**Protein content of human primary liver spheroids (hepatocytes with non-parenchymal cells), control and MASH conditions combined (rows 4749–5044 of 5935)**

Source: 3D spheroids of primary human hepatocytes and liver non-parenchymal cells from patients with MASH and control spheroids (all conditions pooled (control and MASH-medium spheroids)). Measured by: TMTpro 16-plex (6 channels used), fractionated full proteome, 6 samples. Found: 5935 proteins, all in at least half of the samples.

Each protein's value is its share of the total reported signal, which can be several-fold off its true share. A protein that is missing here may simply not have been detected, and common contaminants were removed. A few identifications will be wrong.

| symbol | protein name | abundance (ppm) |
| --- | --- | --- |
| RFC1 | Replication factor C subunit 1 | 6.6 |
| RBM45 | RNA-binding protein 45 | 6.5 |
| CTTNBP2NL | CTTNBP2 N-terminal-like protein | 6.5 |
| PUS3 | tRNA pseudouridine(38/39) synthase | 6.5 |
| GSK3A | Glycogen synthase kinase-3 alpha | 6.5 |
| GMPR | GMP reductase 1 | 6.5 |
| TGFB1 | Transforming growth factor beta-1 proprotein | 6.5 |
| UBR7 | Putative E3 ubiquitin-protein ligase UBR7 | 6.5 |
| PDPK1/PDPK2P | 3-phosphoinositide-dependent protein kinase 1 | 6.5 |
| DDX31 | ATP-dependent DNA helicase DDX31 | 6.5 |
| RPA3 | Replication protein A 14 kDa subunit | 6.4 |
| DHODH | Dihydroorotate dehydrogenase (quinone), mitochondrial | 6.4 |
| SRPX2 | Sushi repeat-containing protein SRPX2 | 6.4 |
| CPEB4/CPEB3 | Cytoplasmic polyadenylation element-binding protein 4 | 6.4 |
| MRPL2 | Large ribosomal subunit protein uL2m | 6.4 |
| TBC1D22A | TBC1 domain family member 22A | 6.4 |
| SGPP1 | Sphingosine-1-phosphate phosphatase 1 | 6.4 |
| EDEM2 | ER degradation-enhancing alpha-mannosidase-like protein 2 | 6.4 |
| PPP2R5C | Serine/threonine-protein phosphatase 2A 56 kDa regulatory subunit gamma isoform | 6.4 |
| NCBP3 | Nuclear cap-binding protein subunit 3 | 6.4 |
| KIF3A | Kinesin-like protein KIF3A | 6.4 |
| ELMO2 | Engulfment and cell motility protein 2 | 6.4 |
| CNOT10 | CCR4-NOT transcription complex subunit 10 | 6.4 |
| NIPA1 | Magnesium transporter NIPA1 | 6.4 |
| LPCAT2 | Lysophosphatidylcholine acyltransferase 2 | 6.3 |
| PRKACB | cAMP-dependent protein kinase catalytic subunit beta | 6.3 |
| GAL | Galanin peptides | 6.3 |
| USP19 | Ubiquitin carboxyl-terminal hydrolase 19 | 6.3 |
| BRD4 | Bromodomain-containing protein 4 | 6.3 |
| IGFALS | Insulin-like growth factor-binding protein complex acid labile subunit | 6.3 |
| KCTD3 | BTB/POZ domain-containing protein KCTD3 | 6.3 |
| BRIX1 | Ribosome biogenesis protein BRX1 homolog | 6.3 |
| SLX9 | Ribosome biogenesis protein SLX9 homolog | 6.3 |
| DAPK3 | Death-associated protein kinase 3 | 6.3 |
| SH3BP4 | SH3 domain-binding protein 4 | 6.3 |
| ARHGAP10 | Rho GTPase-activating protein 10 | 6.3 |
| SIK3 | Serine/threonine-protein kinase SIK3 | 6.3 |
| TRIM65 | E3 ubiquitin-protein ligase TRIM65 | 6.3 |
| TMUB1 | Transmembrane and ubiquitin-like domain-containing protein 1 | 6.3 |
| CDKN1B | Cyclin-dependent kinase inhibitor 1B | 6.2 |
| GATAD2B | Transcriptional repressor p66-beta | 6.2 |
| CUSTOS | Protein CUSTOS | 6.2 |
| LIMCH1 | LIM and calponin homology domains-containing protein 1 | 6.2 |
| ATG101 | Autophagy-related protein 101 | 6.2 |
| HDGFL3 | Hepatoma-derived growth factor-related protein 3 | 6.2 |
| STRN4 | Striatin-4 | 6.2 |
| GCA | Grancalcin | 6.2 |
| DPY19L4 | Probable C-mannosyltransferase DPY19L4 | 6.2 |
| USP16 | Ubiquitin carboxyl-terminal hydrolase 16 | 6.2 |
| MORF4L2 | Mortality factor 4-like protein 2 | 6.2 |
| PRR5 | Proline-rich protein 5 | 6.2 |
| PALS1 | Protein PALS1 | 6.2 |
| TCAIM | T-cell activation inhibitor, mitochondrial | 6.2 |
| EIPR1 | EARP and GARP complex-interacting protein 1 | 6.2 |
| TRAPPC9 | Trafficking protein particle complex subunit 9 | 6.2 |
| BLOC1S2 | Biogenesis of lysosome-related organelles complex 1 subunit 2 | 6.2 |
| SMOC2 | SPARC-related modular calcium-binding protein 2 | 6.1 |
| DOHH | Deoxyhypusine hydroxylase | 6.1 |
| ZCCHC8 | Zinc finger CCHC domain-containing protein 8 | 6.1 |
| CETN2 | Centrin-2 | 6.1 |
| HERPUD1 | Homocysteine-responsive endoplasmic reticulum-resident ubiquitin-like domain member 1 protein | 6.1 |
| TSPAN31 | Tetraspanin-31 | 6.1 |
| TRMT112 | Multifunctional methyltransferase subunit TRM112-like protein | 6 |
| FAM98C | Protein FAM98C | 6 |
| NFKBIA | NF-kappa-B inhibitor alpha | 6 |
| MALSU1 | Mitochondrial assembly of ribosomal large subunit protein 1 | 6 |
| SERAC1 | Protein SERAC1 | 6 |
| MTRF1L | Peptide chain release factor 1-like, mitochondrial | 6 |
| OSBPL6 | Oxysterol-binding protein-related protein 6 | 6 |
| CNPY4 | Protein canopy homolog 4 | 6 |
| RBCK1 | RanBP-type and C3HC4-type zinc finger-containing protein 1 | 6 |
| RBM15B | Putative RNA-binding protein 15B | 6 |
| SMG6 | Telomerase-binding protein EST1A | 6 |
| CTSL | Procathepsin L | 6 |
| EPHB3/EPHB4 | Ephrin type-B receptor 3 | 6 |
| ZMYND8 | MYND-type zinc finger-containing chromatin reader ZMYND8 | 6 |
| CHD8 | Chromodomain-helicase-DNA-binding protein 8 | 6 |
| GTF3C1 | General transcription factor 3C polypeptide 1 | 6 |
| MTFR1 | Mitochondrial fission regulator 1 | 6 |
| TLR3 | Toll-like receptor 3 | 6 |
| NACC1 | Nucleus accumbens-associated protein 1 | 5.9 |
| DNAAF5 | Dynein axonemal assembly factor 5 | 5.9 |
| WNT11 | Protein Wnt-11 | 5.9 |
| UBL7 | Ubiquitin-like protein 7 | 5.9 |
| MFAP3 | Microfibril-associated glycoprotein 3 | 5.9 |
| BYSL | Bystin | 5.9 |
| CNOT11 | CCR4-NOT transcription complex subunit 11 | 5.9 |
| SEC14L1 | SEC14-like protein 1 | 5.9 |
| CMTM6 | CKLF-like MARVEL transmembrane domain-containing protein 6 | 5.9 |
| RBSN | Rabenosyn-5 | 5.9 |
| RPS6KB1 | Ribosomal protein S6 kinase beta-1 | 5.9 |
| DCUN1D3 | DCN1-like protein 3 | 5.8 |
| TDRD7 | Tudor domain-containing protein 7 | 5.8 |
| NAAA | N-acylethanolamine-hydrolyzing acid amidase | 5.8 |
| SLC23A1 | Solute carrier family 23 member 1 | 5.8 |
| MYH11 | Myosin-11 | 5.8 |
| TSC22D3 | TSC22 domain family protein 3 | 5.8 |
| MRPL23 | Large ribosomal subunit protein uL23m | 5.8 |
| PDZD8 | PDZ domain-containing protein 8 | 5.8 |
| ATRIP | ATR-interacting protein | 5.8 |
| EHD3 | EH domain-containing protein 3 | 5.8 |
| HEATR5B | HEAT repeat-containing protein 5B | 5.8 |
| UBE2J2 | Ubiquitin-conjugating enzyme E2 J2 | 5.8 |
| ANKRD13A | Ankyrin repeat domain-containing protein 13A | 5.8 |
| DNAJC2 | DnaJ homolog subfamily C member 2 | 5.8 |
| C1QB | Complement C1q subcomponent subunit B | 5.8 |
| PDGFRA | Platelet-derived growth factor receptor alpha | 5.8 |
| CD109 | CD109 antigen | 5.8 |
| PDRG1 | p53 and DNA damage-regulated protein 1 | 5.8 |
| NUP37 | Nucleoporin Nup37 | 5.8 |
| ALG13 | UDP-N-acetylglucosamine transferase subunit ALG13 | 5.8 |
| ZRANB2 | Zinc finger Ran-binding domain-containing protein 2 | 5.7 |
| MRPL15 | Large ribosomal subunit protein uL15m | 5.7 |
| ARID1B | AT-rich interactive domain-containing protein 1B | 5.7 |
| TBC1D4 | TBC1 domain family member 4 | 5.7 |
| GCFC2 | Intron Large complex component GCFC2 | 5.7 |
| TNRC6B | Trinucleotide repeat-containing gene 6B protein | 5.7 |
| RAB20 | Ras-related protein Rab-20 | 5.7 |
| COMMD10 | COMM domain-containing protein 10 | 5.7 |
| APC | Adenomatous polyposis coli protein | 5.7 |
| NKAP | NF-kappa-B-activating protein | 5.7 |
| ERCC3 | General transcription and DNA repair factor IIH helicase/translocase subunit XPB | 5.7 |
| TMOD1 | Tropomodulin-1 | 5.7 |
| CPNE2 | Copine-2 | 5.7 |
| FRG1 | Protein FRG1 | 5.7 |
| PLD1 | Phospholipase D1 | 5.7 |
| ZFYVE16 | Zinc finger FYVE domain-containing protein 16 | 5.7 |
| PDK4 | [Pyruvate dehydrogenase (acetyl-transferring)] kinase isozyme 4, mitochondrial | 5.7 |
| SDHAF3 | Succinate dehydrogenase assembly factor 3, mitochondrial | 5.7 |
| ORMDL3 | ORM1-like protein 3 | 5.7 |
| CYTH1 | Cytohesin-1 | 5.7 |
| ARMH3 | Armadillo-like helical domain-containing protein 3 | 5.7 |
| ITPKC | Inositol-trisphosphate 3-kinase C | 5.6 |
| PARL | Presenilin-associated rhomboid-like protein, mitochondrial | 5.6 |
| CCDC8 | Coiled-coil domain-containing protein 8 | 5.6 |
| GGA3 | ADP-ribosylation factor-binding protein GGA3 | 5.6 |
| SAP30BP | SAP30-binding protein | 5.6 |
| MARK3 | MAP/microtubule affinity-regulating kinase 3 | 5.6 |
| ATM | Serine-protein kinase ATM | 5.6 |
| NMNAT1 | Nicotinamide/nicotinic acid mononucleotide adenylyltransferase 1 | 5.6 |
| ZFP91 | E3 ubiquitin-protein ligase ZFP91 | 5.6 |
| GDE1 | Glycerophosphodiester phosphodiesterase 1 | 5.6 |
| DOCK4 | Dedicator of cytokinesis protein 4 | 5.6 |
| THY1 | Thy-1 membrane glycoprotein | 5.6 |
| MACROD1 | ADP-ribose glycohydrolase MACROD1 | 5.6 |
| AKAP10 | A-kinase anchor protein 10, mitochondrial | 5.6 |
| BORCS7 | BLOC-1-related complex subunit 7 | 5.6 |
| TTC21B | Tetratricopeptide repeat protein 21B | 5.6 |
| PCNX3 | Pecanex-like protein 3 | 5.6 |
| RPRD1A | Regulation of nuclear pre-mRNA domain-containing protein 1A | 5.5 |
| RWDD4 | RWD domain-containing protein 4 | 5.5 |
| MTMR6 | Phosphatidylinositol-3,5-bisphosphate 3-phosphatase MTMR6 | 5.5 |
| MTMR9 | Myotubularin-related protein 9 | 5.5 |
| PLTP | Phospholipid transfer protein | 5.5 |
| SSC5D | Soluble scavenger receptor cysteine-rich domain-containing protein SSC5D | 5.5 |
| PDCL3 | Phosducin-like protein 3 | 5.5 |
| INHBC | Inhibin beta C chain | 5.5 |
| CASP1 | Caspase-1 | 5.5 |
| N4BP2L1 | NEDD4-binding protein 2-like 1 | 5.5 |
| TNFAIP3 | Tumor necrosis factor alpha-induced protein 3 | 5.5 |
| SAMD9 | Sterile alpha motif domain-containing protein 9 | 5.5 |
| RNF126 | E3 ubiquitin-protein ligase RNF126 | 5.5 |
| ASAP3 | Arf-GAP with SH3 domain, ANK repeat and PH domain-containing protein 3 | 5.5 |
| PXK | PX domain-containing protein kinase-like protein | 5.5 |
| CTCF | Transcriptional repressor CTCF | 5.5 |
| SPEN | Msx2-interacting protein | 5.5 |
| CREB3L3 | Cyclic AMP-responsive element-binding protein 3-like protein 3 | 5.5 |
| SLC38A2 | Sodium-coupled neutral amino acid symporter 2 | 5.4 |
| CDC42EP1 | Cdc42 effector protein 1 | 5.4 |
| TMEM222 | Transmembrane protein 222 | 5.4 |
| TJAP1 | Tight junction-associated protein 1 | 5.4 |
| BFSP1 | Filensin | 5.4 |
| DDX50 | ATP-dependent RNA helicase DDX50 | 5.4 |
| PTPN3 | Tyrosine-protein phosphatase non-receptor type 3 | 5.4 |
| SVEP1 | Sushi, von Willebrand factor type A, EGF and pentraxin domain-containing protein 1 | 5.4 |
| PRKAG2 | 5'-AMP-activated protein kinase subunit gamma-2 | 5.4 |
| ZDHHC17 | Palmitoyltransferase ZDHHC17 | 5.4 |
| SEC22A | Vesicle-trafficking protein SEC22a | 5.4 |
| PIEZO1 | Piezo-type mechanosensitive ion channel component 1 | 5.4 |
| ANKHD1 | Ankyrin repeat and KH domain-containing protein 1 | 5.4 |
| GTF3C3 | General transcription factor 3C polypeptide 3 | 5.4 |
| PLSCR4 | Phospholipid scramblase 4 | 5.4 |
| PRUNE1 | Exopolyphosphatase PRUNE1 | 5.4 |
| TBC1D2 | TBC1 domain family member 2A | 5.3 |
| GUF1 | Translation factor GUF1, mitochondrial | 5.3 |
| PRPF38A | Pre-mRNA-splicing factor 38A | 5.3 |
| DOCK11 | Dedicator of cytokinesis protein 11 | 5.3 |
| VWA5A | von Willebrand factor A domain-containing protein 5A | 5.3 |
| UBQLN2 | Ubiquilin-2 | 5.3 |
| C11orf68 | UPF0696 protein C11orf68 | 5.3 |
| STK11IP | Serine/threonine-protein kinase 11-interacting protein | 5.3 |
| INTS7 | Integrator complex subunit 7 | 5.3 |
| STX6 | Syntaxin-6 | 5.3 |
| SLC35A1 | CMP-sialic acid transporter | 5.3 |
| EXOSC8 | Exosome complex component RRP43 | 5.3 |
| AP3M1 | AP-3 complex subunit mu-1 | 5.3 |
| CTNNAL1 | Alpha-catulin | 5.2 |
| TGFBRAP1 | Transforming growth factor-beta receptor-associated protein 1 | 5.2 |
| MEAF6 | Chromatin modification-related protein MEAF6 | 5.2 |
| MINK1 | Misshapen-like kinase 1 | 5.2 |
| DNTTIP2 | Deoxynucleotidyltransferase terminal-interacting protein 2 | 5.2 |
| NSUN4 | 5-cytosine rRNA methyltransferase NSUN4 | 5.2 |
| NOL8 | Nucleolar protein 8 | 5.1 |
| THSD4 | Thrombospondin type-1 domain-containing protein 4 | 5.1 |
| SGCD | Delta-sarcoglycan | 5.1 |
| STXBP5 | Syntaxin-binding protein 5 | 5.1 |
| PPP1R8 | Nuclear inhibitor of protein phosphatase 1 | 5.1 |
| LIME1 | Lck-interacting transmembrane adapter 1 | 5.1 |
| MIB2 | E3 ubiquitin-protein ligase MIB2 | 5.1 |
| LYRM9 | LYR motif-containing protein 9 | 5.1 |
| HABP4 | Intracellular hyaluronan-binding protein 4 | 5.1 |
| SCAF1 | Splicing factor, arginine/serine-rich 19 | 5.1 |
| NPRL3 | GATOR1 complex protein NPRL3 | 5.1 |
| TMCC1 | Transmembrane and coiled-coil domains protein 1 | 5.1 |
| EXOSC9 | Exosome complex component RRP45 | 5.1 |
| APAF1 | Apoptotic protease-activating factor 1 | 5 |
| CHPF2 | Chondroitin sulfate glucuronyltransferase | 5 |
| TIA1 | Cytotoxic granule associated RNA binding protein TIA1 | 5 |
| ATP2B2 | Plasma membrane calcium-transporting ATPase 2 | 5 |
| DDX39A | ATP-dependent RNA helicase DDX39A | 5 |
| PLEKHA3 | Pleckstrin homology domain-containing family A member 3 | 5 |
| ITGAX | Integrin alpha-X | 5 |
| ATP7B | Copper-transporting ATPase 2 | 5 |
| NT5C | 5'(3')-deoxyribonucleotidase, cytosolic type | 5 |
| DCAF5 | DDB1- and CUL4-associated factor 5 | 5 |
| GREM1 | Gremlin-1 | 5 |
| PUM1 | Pumilio homolog 1 | 5 |
| DDX59 | Probable ATP-dependent RNA helicase DDX59 | 5 |
| INTS12 | Integrator complex subunit 12 | 5 |
| SLC30A5 | Proton-coupled zinc antiporter SLC30A5 | 5 |
| TBC1D20 | TBC1 domain family member 20 | 5 |
| TAF6L | TAF6-like RNA polymerase II p300/CBP-associated factor-associated factor 65 kDa subunit 6L | 5 |
| OVCA2 | Esterase OVCA2 | 5 |
| NUBP1 | Cytosolic Fe-S cluster assembly factor NUBP1 | 5 |
| SCAP | Sterol regulatory element-binding protein cleavage-activating protein | 5 |
| FES | Tyrosine-protein kinase Fes/Fps | 5 |
| PPAT | Amidophosphoribosyltransferase | 5 |
| RAB3B | Ras-related protein Rab-3B | 5 |
| ITGA11 | Integrin alpha-11 | 5 |
| DMAP1 | DNA methyltransferase 1-associated protein 1 | 5 |
| SMC5 | Structural maintenance of chromosomes protein 5 | 5 |
| TBC1D8B | TBC1 domain family member 8B | 5 |
| PDZD11 | PDZ domain-containing protein 11 | 4.9 |
| ATG5 | Autophagy protein 5 | 4.9 |
| MAZ/VEZF1 | Myc-associated zinc finger protein | 4.9 |
| DCAF6 | DDB1- and CUL4-associated factor 6 | 4.9 |
| MYRIP | Rab effector MyRIP | 4.9 |
| FAM210B | Protein FAM210B, mitochondrial | 4.9 |
| BOLA1 | BolA-like protein 1 | 4.9 |
| RPAP1 | RNA polymerase II-associated protein 1 | 4.9 |
| AGPAT1 | 1-acyl-sn-glycerol-3-phosphate acyltransferase alpha | 4.9 |
| SIL1 | Nucleotide exchange factor SIL1 | 4.9 |
| AGA | N(4)-(beta-N-acetylglucosaminyl)-L-asparaginase | 4.9 |
| ATG13 | Autophagy-related protein 13 | 4.9 |
| SLC9B2 | Sodium/hydrogen exchanger 9B2 | 4.9 |
| LSM1 | U6 snRNA-associated Sm-like protein LSm1 | 4.9 |
| RFC4 | Replication factor C subunit 4 | 4.9 |
| GDPD1 | Lysophospholipase D GDPD1 | 4.9 |
| KIAA0930 | Uncharacterized protein KIAA0930 | 4.9 |
| PLD2 | Phospholipase D2 | 4.9 |
| GIT1 | ARF GTPase-activating protein GIT1 | 4.8 |
| MSH3 | DNA mismatch repair protein Msh3 | 4.8 |
| CIC | Protein capicua homolog | 4.8 |
| POLR2G | DNA-directed RNA polymerase II subunit RPB7 | 4.8 |
| CDK14 | Cyclin-dependent kinase 14 | 4.8 |
| CDK5RAP2 | CDK5 regulatory subunit-associated protein 2 | 4.8 |
| CCDC88A | Girdin | 4.8 |
| TELO2 | Telomere length regulation protein TEL2 homolog | 4.8 |
| DENND4A | C-myc promoter-binding protein | 4.8 |
| MICU2 | Calcium uptake protein 2, mitochondrial | 4.8 |
| LCLAT1 | Lysocardiolipin acyltransferase 1 | 4.8 |
| ZNF800 | Zinc finger protein 800 | 4.7 |
| MGRN1 | E3 ubiquitin-protein ligase MGRN1 | 4.7 |
| MTMR10 | Myotubularin-related protein 10 | 4.7 |
| MYL6B | Myosin light chain 6B | 4.7 |
| SREK1 | Splicing regulatory glutamine/lysine-rich protein 1 | 4.7 |
| SUMF1 | Formylglycine-generating enzyme | 4.7 |
| MISP3 | Uncharacterized protein MISP3 | 4.7 |
| BSDC1 | BSD domain-containing protein 1 | 4.7 |
| TXNDC9 | Thioredoxin domain-containing protein 9 | 4.7 |
| MYH1/MYH2/MYH8 | Myosin-1 | 4.7 |
| CHTOP | Chromatin target of PRMT1 protein | 4.7 |
| TMEM59 | Transmembrane protein 59 | 4.7 |
| SMAD5/SMAD1/SMAD9 | Mothers against decapentaplegic homolog 5 | 4.7 |
| CEP170 | Centrosomal protein of 170 kDa | 4.7 |
| TUT4 | Terminal uridylyltransferase 4 | 4.7 |
| TRIR | Telomerase RNA component interacting RNase | 4.7 |
| CDK6 | Cyclin-dependent kinase 6 | 4.7 |
| SLC4A4 | Electrogenic sodium bicarbonate cotransporter 1 | 4.7 |
| PSME3IP1 | PSME3-interacting protein | 4.7 |
| MRPL42 | Large ribosomal subunit protein mL42 | 4.7 |
| MIB1 | E3 ubiquitin-protein ligase MIB1 | 4.7 |
| SLC7A5 | Large neutral amino acids transporter small subunit 1 | 4.6 |
| ITGB4 | Integrin beta-4 | 4.6 |
| MPPE1 | Metallophosphoesterase 1 | 4.6 |
| GALNT10 | Polypeptide N-acetylgalactosaminyltransferase 10 | 4.6 |